## Phosphatidylinositol 5-phosphate 4-kinase type-2 alpha (PIP4K2A) in Gallus gallus

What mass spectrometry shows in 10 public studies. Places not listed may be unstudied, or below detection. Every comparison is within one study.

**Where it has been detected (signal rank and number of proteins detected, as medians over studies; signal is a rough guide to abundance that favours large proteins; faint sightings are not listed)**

* brain | no. 1100 of 6300 (1 study)
* chondrogenic micromass culture | no. 1400 of 5900 (1 study)
* embryonic fibroblasts | no. 1400 of 2300 (1 study)
* DT40 cells | no. 2100 of 5100 (2 studies, 2100 to 2200)
* bursa of Fabricius (Gallus gallus with Reticuloendotheliosis virus) | no. 2700 of 5600 (1 study)
* DF-1 cells (Gallus gallus with Infectious bursal disease virus) | no. 1900 of 2900 (1 study)
* midbrain | no. 3700 of 5800 (1 study)
* liver | no. 3600 of 5300 (1 study)

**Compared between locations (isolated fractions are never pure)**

* migrasomes (collagen) vs cell body, in Gallus gallus embryo cells: 1.7× higher (n=3)